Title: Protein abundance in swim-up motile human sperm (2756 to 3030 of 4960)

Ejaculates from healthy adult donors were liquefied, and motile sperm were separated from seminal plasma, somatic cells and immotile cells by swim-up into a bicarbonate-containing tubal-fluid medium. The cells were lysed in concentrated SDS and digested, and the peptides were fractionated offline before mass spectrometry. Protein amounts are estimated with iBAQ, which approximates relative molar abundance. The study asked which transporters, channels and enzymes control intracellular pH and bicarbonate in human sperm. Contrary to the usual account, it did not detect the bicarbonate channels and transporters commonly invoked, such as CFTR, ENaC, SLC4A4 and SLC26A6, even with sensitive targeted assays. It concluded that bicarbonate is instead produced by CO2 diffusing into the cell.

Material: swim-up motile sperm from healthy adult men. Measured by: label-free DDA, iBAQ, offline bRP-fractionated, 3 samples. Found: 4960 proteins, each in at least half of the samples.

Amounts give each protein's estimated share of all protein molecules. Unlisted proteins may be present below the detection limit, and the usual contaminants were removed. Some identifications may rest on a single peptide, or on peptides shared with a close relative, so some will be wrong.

• ATP6V1C1, V-type proton ATPase subunit C 1 — 12 ppm
• NUP153, Nuclear pore complex protein Nup153 — 12 ppm
• ATG5, Autophagy protein 5 — 12 ppm, seen in 2 of 3
• ACSF3, Malonate--CoA ligase ACSF3, mitochondrial — 12 ppm
• BTF3, Transcription factor BTF3 — 12 ppm, seen in 2 of 3
• GLA, Alpha-galactosidase A — 12 ppm
• PASK, PAS domain-containing serine/threonine-protein kinase — 12 ppm
• NDUFA3, NADH dehydrogenase [ubiquinone] 1 alpha subcomplex subunit 3 — 12 ppm, seen in 2 of 3
• PRND, Prion-like protein doppel — 12 ppm, seen in 2 of 3
• SMC1A, Structural maintenance of chromosomes protein 1A — 12 ppm, seen in 2 of 3
• BAX, Apoptosis regulator BAX — 12 ppm, seen in 2 of 3
• ABHD2, Monoacylglycerol lipase ABHD2 — 12 ppm
• UBE2R2, Ubiquitin-conjugating enzyme E2 R2 — 12 ppm, seen in 2 of 3
• DDX6, Probable ATP-dependent RNA helicase DDX6 — 12 ppm
• SFT2D2, Vesicle transport protein SFT2B — 12 ppm, seen in 2 of 3
• FADS2, Acyl-CoA 6-desaturase — 11 ppm, seen in 2 of 3
• COG8, Conserved oligomeric Golgi complex subunit 8 — 11 ppm
• POFUT2, GDP-fucose protein O-fucosyltransferase 2 — 11 ppm
• PGM2L1, Glucose 1,6-bisphosphate synthase — 11 ppm
• TRIM4, E3 ubiquitin-protein ligase TRIM4 — 11 ppm
• ACAA1, 3-ketoacyl-CoA thiolase, peroxisomal — 11 ppm
• ZDHHC11, Palmitoyltransferase ZDHHC11 — 11 ppm, seen in 2 of 3
• PDE8A, High affinity cAMP-specific and IBMX-insensitive 3',5'-cyclic phosphodiesterase 8A — 11 ppm
• PRL, Prolactin — 11 ppm, seen in 2 of 3
• CUL4A, Cullin-4A — 11 ppm
• GALC, Galactocerebrosidase — 11 ppm
• AFG1L, AFG1-like ATPase — 11 ppm
• LAMA5, Laminin subunit alpha-5 — 11 ppm
• ZDHHC24, Probable palmitoyltransferase ZDHHC24 — 11 ppm
• HLA-DRB1, HLA class II histocompatibility antigen, DRB1 beta chain — 11 ppm, seen in 2 of 3
• SEC23IP, SEC23-interacting protein — 11 ppm
• THY1, Thy-1 membrane glycoprotein — 11 ppm
• LKAAEAR1, Protein LKAAEAR1 — 11 ppm
• CYB5A, Cytochrome b5 — 11 ppm
• DDAH1, N(G),N(G)-dimethylarginine dimethylaminohydrolase 1 — 11 ppm
• CCDC77, Coiled-coil domain-containing protein 77 — 11 ppm
• ASMTL, Probable bifunctional dTTP/UTP pyrophosphatase/methyltransferase protein — 11 ppm
• TMEM14C, Transmembrane protein 14C — 11 ppm, seen in 2 of 3
• TMEM179B, Transmembrane protein 179B — 11 ppm
• IQCH, IQ domain-containing protein H — 11 ppm
• RAB3B, Ras-related protein Rab-3B — 11 ppm, seen in 2 of 3
• MTMR9, Myotubularin-related protein 9 — 11 ppm
• CCDC83, Coiled-coil domain-containing protein 83 — 11 ppm
• EIF4G1, Eukaryotic translation initiation factor 4 gamma 1 — 11 ppm
• TBC1D17, TBC1 domain family member 17 — 11 ppm, seen in 2 of 3
• HSCB, Iron-sulfur cluster co-chaperone protein HscB — 11 ppm
• CLPSL1, Colipase-like protein 1 — 11 ppm
• CD38, ADP-ribosyl cyclase/cyclic ADP-ribose hydrolase 1 — 11 ppm
• SMOC2, SPARC-related modular calcium-binding protein 2 — 11 ppm
• AKR1E2, 1,5-anhydro-D-fructose reductase — 11 ppm
• BCAP29, B-cell receptor-associated protein 29 — 11 ppm, seen in 2 of 3
• MROH8, Protein MROH8 — 11 ppm
• RBM14, RNA-binding protein 14 — 11 ppm
• GPC1, Glypican-1 — 11 ppm
• CYB5R1, NADH-cytochrome b5 reductase 1 — 11 ppm
• ITPA, Inosine triphosphate pyrophosphatase — 11 ppm
• VPS50, Syndetin — 11 ppm
• FBXW10/FBXW10B, F-box/WD repeat-containing protein 10 — 11 ppm
• DHCR7, 7-dehydrocholesterol reductase — 11 ppm
• AAMDC, Mth938 domain-containing protein — 11 ppm
• LDHAL6A, L-lactate dehydrogenase A-like 6A — 11 ppm
• PDK1, [Pyruvate dehydrogenase (acetyl-transferring)] kinase isozyme 1, mitochondrial — 11 ppm
• SNX1, Sorting nexin-1 — 11 ppm, seen in 2 of 3
• ZMPSTE24, CAAX prenyl protease 1 homolog — 11 ppm
• PRRC1, Protein PRRC1 — 11 ppm
• ABCB8, Mitochondrial potassium channel ATP-binding subunit — 11 ppm
• SEPTIN9, Septin-9 — 11 ppm
• PEDS1, Plasmanylethanolamine desaturase 1 — 11 ppm
• CATSPER2, Cation channel sperm-associated protein 2 — 11 ppm
• VPS25, Vacuolar protein-sorting-associated protein 25 — 11 ppm
• RAB11FIP5, Rab11 family-interacting protein 5 — 11 ppm
• YOD1, Ubiquitin thioesterase OTU1 — 11 ppm
• PHKA2, Phosphorylase b kinase regulatory subunit alpha, liver isoform — 11 ppm
• FCN1, Ficolin-1 — 11 ppm, seen in 2 of 3
• NRAS/KRAS, GTPase NRas — 11 ppm
• TOR1B, Torsin-1B — 11 ppm
• UBAC2, Ubiquitin-associated domain-containing protein 2 — 11 ppm
• TRAPPC2L, Trafficking protein particle complex subunit 2-like protein — 11 ppm, seen in 2 of 3
• NSDHL, Sterol-4-alpha-carboxylate 3-dehydrogenase, decarboxylating — 11 ppm
• RFT1, Man(5)GlcNAc(2)-PP-dolichol translocation protein RFT1 — 11 ppm
• TRMT112, Multifunctional methyltransferase subunit TRM112-like protein — 11 ppm
• CCNY, Cyclin-Y — 11 ppm
• VPS37A, Vacuolar protein sorting-associated protein 37A — 11 ppm
• EMC6, ER membrane protein complex subunit 6 — 11 ppm, seen in 2 of 3
• TMEM249, Cation channel sperm-associated auxiliary subunit TMEM249 — 11 ppm
• RANBP3, Ran-binding protein 3 — 11 ppm
• CDC42BPA, Serine/threonine-protein kinase MRCK alpha — 11 ppm
• ADAM7, Disintegrin and metalloproteinase domain-containing protein 7 — 11 ppm
• UBE2Z, Ubiquitin-conjugating enzyme E2 Z — 11 ppm
• ATXN3L, Ataxin-3-like protein — 11 ppm
• GOPC, Golgi-associated PDZ and coiled-coil motif-containing protein — 10 ppm
• BIN2, Bridging integrator 2 — 10 ppm
• CCAR1, Cell division cycle and apoptosis regulator protein 1 — 10 ppm
• RPGR, X-linked retinitis pigmentosa GTPase regulator — 10 ppm
• COPS3, COP9 signalosome complex subunit 3 — 10 ppm
• CHMP5, Charged multivesicular body protein 5 — 10 ppm
• TNFAIP2, Tumor necrosis factor alpha-induced protein 2 — 10 ppm
• DPM1, Dolichol-phosphate mannosyltransferase subunit 1 — 10 ppm
• RAB35, Ras-related protein Rab-35 — 10 ppm
• ISCA2, Iron-sulfur cluster assembly 2 homolog, mitochondrial — 10 ppm
• SNU13, NHP2-like protein 1 — 10 ppm, seen in 2 of 3
• UFC1, Ubiquitin-fold modifier-conjugating enzyme 1 — 10 ppm
• Q6ZUG5, Uncharacterized protein FLJ43738 — 10 ppm
• FAM153B/FAM153A, Protein FAM153B — 10 ppm, seen in 2 of 3
• UBE2F, NEDD8-conjugating enzyme UBE2F — 10 ppm, seen in 2 of 3
• CYB561, Transmembrane ascorbate-dependent reductase CYB561 — 10 ppm, seen in 2 of 3
• CAMK2D, Calcium/calmodulin-dependent protein kinase type II subunit delta — 10 ppm, seen in 2 of 3
• Q8NA96, Putative uncharacterized protein FLJ35723 — 10 ppm, seen in 2 of 3
• WDR38, WD repeat-containing protein 38 — 10 ppm
• TRAM1, Translocating chain-associated membrane protein 1 — 10 ppm
• FBXL8, F-box/LRR-repeat protein 8 — 10 ppm, seen in 2 of 3
• NCL, Nucleolin — 10 ppm
• THEM6, Protein THEM6 — 10 ppm
• THUMPD3, tRNA (guanine(6)-N(2))-methyltransferase THUMP3 — 10 ppm
• PPP2R2A, Serine/threonine-protein phosphatase 2A 55 kDa regulatory subunit B alpha isoform — 10 ppm
• SRSF3, Serine/arginine-rich splicing factor 3 — 10 ppm
• ERI3, ERI1 exoribonuclease 3 — 10 ppm
• IFT52, Intraflagellar transport protein 52 homolog — 10 ppm
• GCDH, Glutaryl-CoA dehydrogenase, mitochondrial — 10 ppm
• SFXN1, Sideroflexin-1 — 10 ppm
• EEA1, Early endosome antigen 1 — 10 ppm
• MAN1B1, Endoplasmic reticulum mannosyl-oligosaccharide 1,2-alpha-mannosidase — 10 ppm
• USP15, Ubiquitin carboxyl-terminal hydrolase 15 — 10 ppm
• MYOF, Myoferlin — 10 ppm
• SKIC3, Superkiller complex protein 3 — 10 ppm
• ENO2, Gamma-enolase — 10 ppm
• NUDT18, 8-oxo-dGDP phosphatase NUDT18 — 10 ppm, seen in 2 of 3
• EIF3J, Eukaryotic translation initiation factor 3 subunit J — 9.9 ppm
• SEC22A, Vesicle-trafficking protein SEC22a — 9.9 ppm
• C3orf22, Uncharacterized protein C3orf22 — 9.9 ppm, seen in 2 of 3
• PIP5K1B, Phosphatidylinositol 4-phosphate 5-kinase type-1 beta — 9.9 ppm
• EIF4G3, Eukaryotic translation initiation factor 4 gamma 3 — 9.9 ppm
• NIT2, Omega-amidase NIT2 — 9.9 ppm
• ATP2A3, Sarcoplasmic/endoplasmic reticulum calcium ATPase 3 — 9.9 ppm, seen in 2 of 3
• PDPK1/PDPK2P, 3-phosphoinositide-dependent protein kinase 1 — 9.9 ppm, seen in 2 of 3
• BRD4, Bromodomain-containing protein 4 — 9.9 ppm
• DYNC2H1, Cytoplasmic dynein 2 heavy chain 1 — 9.8 ppm
• GNAO1, Guanine nucleotide-binding protein G(o) subunit alpha — 9.8 ppm
• CT47B1, Cancer/testis antigen family 47 member B1 — 9.8 ppm, seen in 2 of 3
• NAA80, N-alpha-acetyltransferase 80 — 9.8 ppm
• RHOT1, Mitochondrial Rho GTPase 1 — 9.8 ppm
• SPRYD4, SPRY domain-containing protein 4 — 9.8 ppm
• IFT81, Intraflagellar transport protein 81 homolog — 9.8 ppm
• ASS1, Argininosuccinate synthase — 9.8 ppm, seen in 2 of 3
• DBT, Lipoamide acyltransferase component of branched-chain alpha-keto acid dehydrogenase complex, mitochondrial — 9.8 ppm
• USE1, Vesicle transport protein USE1 — 9.8 ppm
• MRPS25, Small ribosomal subunit protein mS25 — 9.8 ppm
• PLS3, Plastin-3 — 9.7 ppm
• SPATS1, Spermatogenesis-associated serine-rich protein 1 — 9.7 ppm, seen in 2 of 3
• RNF114, E3 ubiquitin-protein ligase RNF114 — 9.7 ppm
• TXNRD3, Thioredoxin reductase 3 — 9.7 ppm
• SYVN1, E3 ubiquitin-protein ligase synoviolin — 9.7 ppm
• GNAI3, Guanine nucleotide-binding protein G(i) subunit alpha-3 — 9.7 ppm
• RNF139, E3 ubiquitin-protein ligase RNF139 — 9.7 ppm
• ACSS2, Acetyl-coenzyme A synthetase, cytoplasmic — 9.7 ppm, seen in 2 of 3
• ELP2, Elongator complex protein 2 — 9.7 ppm
• RPS27L, Ribosomal protein eS27-like — 9.7 ppm, seen in 2 of 3
• PAQR3, Progestin and adipoQ receptor family member 3 — 9.7 ppm, seen in 2 of 3
• UFL1, E3 UFM1-protein ligase 1 — 9.7 ppm
• CFAP92, Uncharacterized protein CFAP92 — 9.7 ppm
• COL18A1, Collagen alpha-1(XVIII) chain — 9.6 ppm
• HSPA14, Heat shock 70 kDa protein 14 — 9.6 ppm
• SPPL2C, Signal peptide peptidase-like 2C — 9.6 ppm
• DNAAF5, Dynein axonemal assembly factor 5 — 9.6 ppm
• FAM3B, Protein FAM3B — 9.6 ppm
• TOM1, Target of Myb1 membrane trafficking protein — 9.6 ppm
• EIF4A3, Eukaryotic initiation factor 4A-III — 9.6 ppm, seen in 2 of 3
• ABCF1, ATP-binding cassette sub-family F member 1 — 9.6 ppm
• LACTB, Serine beta-lactamase-like protein LACTB, mitochondrial — 9.6 ppm
• DUSP21, Dual specificity protein phosphatase 21 — 9.6 ppm
• LIMS1/LIMS2, LIM and senescent cell antigen-like-containing domain protein 1 — 9.6 ppm, seen in 2 of 3
• CCDC124, Coiled-coil domain-containing protein 124 — 9.6 ppm
• UMPS, Uridine 5'-monophosphate synthase — 9.5 ppm
• EFCAB9, EF-hand calcium-binding domain-containing protein 9 — 9.5 ppm
• SPATA31F2P, Putative protein SPATA31F2P — 9.5 ppm, seen in 2 of 3
• PAFAH2, Platelet-activating factor acetylhydrolase 2, cytoplasmic — 9.5 ppm
• MYO1E, Unconventional myosin-Ie — 9.5 ppm
• GLRX, Glutaredoxin-1 — 9.5 ppm, seen in 2 of 3
• CFAP46, Cilia- and flagella-associated protein 46 — 9.5 ppm
• PLPBP, Pyridoxal phosphate homeostasis protein — 9.5 ppm, seen in 2 of 3
• EHD4, EH domain-containing protein 4 — 9.4 ppm
• SLC25A17, Peroxisomal membrane protein PMP34 — 9.4 ppm, seen in 2 of 3
• LRRC47, Leucine-rich repeat-containing protein 47 — 9.4 ppm
• PDZD8, PDZ domain-containing protein 8 — 9.4 ppm
• GOLGA7, Golgin subfamily A member 7 — 9.4 ppm
• MGAM, Maltase-glucoamylase — 9.4 ppm
• RBBP4, Histone-binding protein RBBP4 — 9.4 ppm
• DPEP2, Dipeptidase 2 — 9.3 ppm
• SEPTIN11, Septin-11 — 9.3 ppm
• CD14, Monocyte differentiation antigen CD14 — 9.3 ppm
• VPS11, Vacuolar protein sorting-associated protein 11 homolog — 9.3 ppm
• SPTAN1, Spectrin alpha chain, non-erythrocytic 1 — 9.3 ppm
• COG6, Conserved oligomeric Golgi complex subunit 6 — 9.3 ppm
• RAB27B, Ras-related protein Rab-27B — 9.3 ppm
• SNX4, Sorting nexin-4 — 9.3 ppm
• VBP1, Prefoldin subunit 3 — 9.3 ppm
• PRKAA1, 5'-AMP-activated protein kinase catalytic subunit alpha-1 — 9.2 ppm
• COG5, Conserved oligomeric Golgi complex subunit 5 — 9.2 ppm
• SYMPK, Symplekin — 9.2 ppm
• MEX3C, RNA-binding E3 ubiquitin-protein ligase MEX3C — 9.2 ppm
• CTSC, Dipeptidyl peptidase 1 — 9.2 ppm, seen in 2 of 3
• COA1, Cytochrome c oxidase assembly factor 1 homolog — 9.2 ppm, seen in 2 of 3
• MROH1, Maestro heat-like repeat-containing protein family member 1 — 9.2 ppm
• BBS2, BBSome complex member BBS2 — 9.2 ppm
• TNFAIP6, Tumor necrosis factor-inducible gene 6 protein — 9.2 ppm
• DPAGT1, UDP-N-acetylglucosamine--dolichyl-phosphate N-acetylglucosaminephosphotransferase — 9.2 ppm
• PICALM, Phosphatidylinositol-binding clathrin assembly protein — 9.1 ppm
• MAPK3, Mitogen-activated protein kinase 3 — 9.1 ppm, seen in 2 of 3
• MARK1, Serine/threonine-protein kinase MARK1 — 9.1 ppm
• CSNK1G2, Casein kinase I isoform gamma-2 — 9.1 ppm
• SRP72, Signal recognition particle subunit SRP72 — 9.1 ppm
• STX4, Syntaxin-4 — 9.1 ppm
• IQCA1L, IQ and AAA domain-containing protein 1-like — 9.1 ppm
• GTPBP2, GTP-binding protein 2 — 9.1 ppm
• NDUFAF5, Arginine-hydroxylase NDUFAF5, mitochondrial — 9.1 ppm
• BBS1, BBSome complex member BBS1 — 9 ppm
• FMC1, Protein FMC1 homolog — 9 ppm, seen in 2 of 3
• CIAO2A, Cytosolic iron-sulfur assembly component 2A — 9 ppm
• CHP1, Calcineurin B homologous protein 1 — 9 ppm, seen in 2 of 3
• ABHD11, sn-1-specific diacylglycerol lipase ABHD11 — 9 ppm
• STPG2, Sperm-tail PG-rich repeat-containing protein 2 — 9 ppm, seen in 2 of 3
• ANKFY1, Rabankyrin-5 — 9 ppm
• AMN1, Protein AMN1 homolog — 9 ppm
• RANBP17, Ran-binding protein 17 — 9 ppm
• SERPINB5, Serpin B5 — 8.9 ppm, seen in 2 of 3
• NUDT1, Oxidized purine nucleoside triphosphate hydrolase — 8.9 ppm
• PSMB10, Proteasome subunit beta type-10 — 8.9 ppm, seen in 2 of 3
• NUDT9, ADP-ribose pyrophosphatase, mitochondrial — 8.9 ppm
• FAM91A1, Protein FAM91A1 — 8.9 ppm
• FBXW5, F-box/WD repeat-containing protein 5 — 8.9 ppm
• TPM1, Tropomyosin alpha-1 chain — 8.9 ppm
• RRAS, Ras-related protein R-Ras — 8.8 ppm
• TBC1D4, TBC1 domain family member 4 — 8.8 ppm
• MEAK7, MTOR-associated protein MEAK7 — 8.8 ppm
• CDC42BPB, Serine/threonine-protein kinase MRCK beta — 8.8 ppm
• SMYD5, Protein-lysine N-trimethyltransferase SMYD5 — 8.8 ppm, seen in 2 of 3
• SFXN3, Sideroflexin-3 — 8.8 ppm
• TUSC3, Dolichyl-diphosphooligosaccharide--protein glycosyltransferase subunit TUSC3 — 8.8 ppm
• KYAT1, Kynurenine--oxoglutarate transaminase 1 — 8.8 ppm
• WDR26, WD repeat-containing protein 26 — 8.8 ppm
• TAPBP, Tapasin — 8.8 ppm, seen in 2 of 3
• NKIRAS2, NF-kappa-B inhibitor-interacting Ras-like protein 2 — 8.8 ppm
• CNBD2, Cyclic nucleotide-binding domain-containing protein 2 — 8.8 ppm
• PKLR, Pyruvate kinase PKLR — 8.7 ppm
• LRRC72, Leucine-rich repeat-containing protein 72 — 8.7 ppm
• CTPS2, CTP synthase 2 — 8.7 ppm, seen in 2 of 3
• LYRM9, LYR motif-containing protein 9 — 8.7 ppm, seen in 2 of 3
• TUBB6, Tubulin beta-6 chain — 8.7 ppm, seen in 2 of 3
• EXOG, Nuclease EXOG, mitochondrial — 8.7 ppm
• TIMM13, Mitochondrial import inner membrane translocase subunit Tim13 — 8.7 ppm
• NOMO2/NOMO3/NOMO1, BOS complex subunit NOMO2 — 8.6 ppm
• USP9X, Ubiquitin carboxyl-terminal hydrolase 9X — 8.6 ppm
• MON2, Protein MON2 homolog — 8.6 ppm
• LRRC43, Leucine-rich repeat-containing protein 43 — 8.6 ppm
• RTN1, Reticulon-1 — 8.6 ppm
• CRIP2, Cysteine-rich protein 2 — 8.6 ppm
• DOHH, Deoxyhypusine hydroxylase — 8.6 ppm
• CSNK1G1, Casein kinase I isoform gamma-1 — 8.6 ppm
• SLC25A44, Solute carrier family 25 member 44 — 8.5 ppm
• TRAF2, TNF receptor-associated factor 2 — 8.5 ppm
• OPTN, Optineurin — 8.5 ppm
• CYP20A1, Cytochrome P450 20A1 — 8.5 ppm
• UBE3C, Ubiquitin-protein ligase E3C — 8.5 ppm
• ANKMY1, Ankyrin repeat and MYND domain-containing protein 1 — 8.5 ppm
• TBC1D24, TBC1 domain family member 24 — 8.5 ppm
• SLC33A1, Acetyl-coenzyme A transporter 1 — 8.5 ppm
• APPL1, DCC-interacting protein 13-alpha — 8.5 ppm
• TTC7A, Tetratricopeptide repeat protein 7A — 8.5 ppm
• CERT1, Ceramide transfer protein — 8.4 ppm, seen in 2 of 3
• FAM186B, Protein FAM186B — 8.4 ppm
• ISG15, Ubiquitin-like protein ISG15 — 8.4 ppm
• GLTP, Glycolipid transfer protein — 8.4 ppm, seen in 2 of 3
• PDE12, 2',5'-phosphodiesterase 12 — 8.4 ppm, seen in 2 of 3
• ZBTB8OS, Protein archease — 8.4 ppm, seen in 2 of 3
• FANCD2OS, FANCD2 opposite strand protein — 8.4 ppm